**Tc00.1047053504105.150 (Importin beta-1 subunit, putative) in Trypanosoma cruzi [Q4DZ97]**

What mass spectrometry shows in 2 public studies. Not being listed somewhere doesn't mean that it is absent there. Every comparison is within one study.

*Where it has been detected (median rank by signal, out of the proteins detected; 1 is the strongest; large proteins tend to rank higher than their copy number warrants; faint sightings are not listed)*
- amastigotes: #640 of 4700 (1 study)
- trypomastigotes: #590 of 3400 (1 study)
- epimastigotes: #1100 of 7500 (1 study)
- cultured cells: #1200 of 1900 (1 study)